Candida albicans Mis12p (MIS12)

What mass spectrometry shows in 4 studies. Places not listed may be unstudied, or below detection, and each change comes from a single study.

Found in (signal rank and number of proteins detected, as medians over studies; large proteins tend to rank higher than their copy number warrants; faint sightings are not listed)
cultured cells: #530 of 3800 (2 studies, 480 to 580)
bone marrow-derived macrophages (Mus musculus with Candida albicans): #1800 of 9300 (1 study)

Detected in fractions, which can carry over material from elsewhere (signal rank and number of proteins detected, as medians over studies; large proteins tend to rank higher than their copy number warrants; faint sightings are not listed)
cultured cells, mitochondria: #96 of 2000 (1 study)

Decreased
Lee medium vs YNB minimal medium — Candida albicans SC5314 cells — 2.2× (n=4)
Spider medium vs YNB minimal medium — Candida albicans SC5314 cells — 1.8× (n=4)